Phosphatidic acid phosphatase type 2/haloperoxidase domain-containing protein (PP_0251) in Pseudomonas putida

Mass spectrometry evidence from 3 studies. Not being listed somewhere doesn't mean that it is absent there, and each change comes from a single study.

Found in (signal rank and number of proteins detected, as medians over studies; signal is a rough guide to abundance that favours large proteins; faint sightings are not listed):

cultured cells: #1400 of 2200 (1 study)

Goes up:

0.5 uM PQQ vs DMSO, start-phase culture — Pseudomonas putida KT2440 cells — 1.8-fold (n=4)

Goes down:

acetate vs glucose as carbon source — Pseudomonas putida KT2440 wild-type strain cultures — quantified only in WT glucose (n=3)
24 h vs 8 h in deepwell plates — Pseudomonas putida KT2440 engineered strain 2595 — quantified only in deepwell 8 h (n=3)
48 h vs 8 h in deepwell plates — Pseudomonas putida KT2440 engineered strain 2595 — quantified only in deepwell 8 h (n=3)
24 h vs 8 h in tubes — Pseudomonas putida KT2440 engineered strain 2595 — quantified only in tube 8 h (n=3)
48 h vs 8 h in tubes — Pseudomonas putida KT2440 engineered strain 2595 — quantified only in tube 8 h (n=3)